Arabidopsis thaliana At1g33810 – Uncharacterized protein

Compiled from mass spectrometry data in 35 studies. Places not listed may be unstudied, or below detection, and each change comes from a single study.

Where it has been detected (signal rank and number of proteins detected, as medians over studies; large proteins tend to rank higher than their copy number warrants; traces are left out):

  rosette: no. 1100 of 4600 (2 studies, 890 to 1200)
  shoot: no. 1300 of 4800 (4 studies, 920 to 1400)
  mature pollen: no. 1300 of 3700 (1 study)
  seedling: no. 1500 of 4300 (11 studies, middle half 1200 to 1900)
  leaf: no. 1400 of 2600 (7 studies, 940 to 2600)
  whole plant: no. 1900 of 4500 (4 studies, 1300 to 2400)
  cell suspension culture: no. 2400 of 4800 (1 study)
  seed: no. 3200 of 7800 (1 study)
  root: no. 3400 of 7800 (2 studies, 2400 to 4400)

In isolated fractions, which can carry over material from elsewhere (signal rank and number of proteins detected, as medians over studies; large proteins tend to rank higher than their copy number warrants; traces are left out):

  leaf, thylakoid membranes: no. 540 of 2000 (1 study)
  seed, polysomes: no. 1000 of 5300 (1 study)
  leaf, membranes: no. 720 of 2600 (1 study)

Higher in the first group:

  whole seedlings of Arabidopsis thaliana Col-0 grown 3 days in the dark; 24 h white light vs 0 h (etiolated): 2× (n=3)
  whole seedlings of Arabidopsis thaliana Col-0 grown 3 days in the dark; 48 h white light vs 0 h (etiolated): 3.2× (n=3)
  whole seedlings of Arabidopsis thaliana Col-0 grown 3 days in the dark; 72 h white light vs 0 h (etiolated): 2.8× (n=3)
  whole seedlings of Arabidopsis thaliana Col-0 grown 3 days in the dark; 96 h white light vs 0 h (etiolated): 3× (n=3)

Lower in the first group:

  seeds of Arabidopsis thaliana accession Cvi-0 vs seeds of Arabidopsis thaliana accession Col-0; Cvi-0 vs Col-0, imbibed seeds, polysomal fraction: 2× (n=3)
  seedlings of Arabidopsis thaliana Col-0; 150 mM NaCl for 2 days vs untreated, in Col-0: 2.7× (n=3)
  6-day-old Arabidopsis thaliana Col-0 seedlings; lincomycin vs untreated, in Col-0: 2.3× (n=3)
  Arabidopsis thaliana Col-0 plants; carbon starvation vs control with carbon: 2.4× (n=4)
  Arabidopsis thaliana Col-0 plants; nitrogen starvation vs control with nitrogen: 3.3× (n=4)
  Arabidopsis thaliana plants; carbon starvation vs control with carbon, in atg5 knockout: 2.2× (n=4)
  Arabidopsis thaliana plants; nitrogen starvation vs control with nitrogen, in atg5 knockout: 2× (n=4); this study has 4 more such comparisons

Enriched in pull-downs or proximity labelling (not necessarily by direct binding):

  pull-downs from leaves of four-week-old Arabidopsis thaliana plants 24 h after inoculation with Pseudomonas syringae pv. maculicola ES4326; M1-linked tetraubiquitin pull-down vs monoubiquitin: quantified only in M1 chains (n=3)